**Xenopus laevis cbr1.3.L (carbonyl reductase (NADPH))**

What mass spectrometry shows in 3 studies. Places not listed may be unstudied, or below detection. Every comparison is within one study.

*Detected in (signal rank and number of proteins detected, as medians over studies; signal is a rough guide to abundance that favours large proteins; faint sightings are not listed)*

  oocytes — #530 of 5100 (1 study)
  animal cap blastomeres — #380 of 740 (1 study)

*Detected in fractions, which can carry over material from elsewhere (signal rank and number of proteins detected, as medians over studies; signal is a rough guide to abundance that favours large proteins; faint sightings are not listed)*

  D11 blastomere, aspirated subcellular portion — #260 of 1200 (1 study)